## PRSS3P2, Putative trypsin-6, Homo sapiens [Q8NHM4]

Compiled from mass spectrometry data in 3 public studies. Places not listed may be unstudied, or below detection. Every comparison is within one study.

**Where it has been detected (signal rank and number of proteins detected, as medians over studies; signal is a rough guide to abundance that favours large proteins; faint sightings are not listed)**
- exocrine pancreas	no. 1100 of 6700 (1 study)
- SNU-C5 cells	no. 3900 of 8000 (1 study)
- SNU-C5 cells (Homo sapiens with Escherichia coli)	no. 4300 of 9100 (1 study)
- pancreatic islets	no. 3700 of 5800 (2 studies, 2800 to 4700)

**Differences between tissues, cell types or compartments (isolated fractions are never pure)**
- Homo sapiens; islets vs exocrine tissue, non-pregnant: 4.9x lower (n=6)